**Mitochondrial inner membrane m-AAA protease component AFG3L1 (afg3l1), Danio rerio**

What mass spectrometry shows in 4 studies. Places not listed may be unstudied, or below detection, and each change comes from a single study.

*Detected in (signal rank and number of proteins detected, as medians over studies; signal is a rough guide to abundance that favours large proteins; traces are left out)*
  PAC2 cells	rank 1300 of 6400 (1 study)
  sperm	rank 2500 of 4700 (1 study)
  larval trunk	rank 2900 of 5700 (1 study)
  liver	rank 3200 of 5200 (1 study)

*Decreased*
  day 28 (late stationary phase) vs day 4 (early exponential phase) — zebrafish PAC2 embryonic cell line cultured cells — 2.1x (n=3)
  day 18 (early stationary phase) vs day 7 (mid-exponential phase) — zebrafish PAC2 embryonic cell line cultured cells — 1.8x (n=3)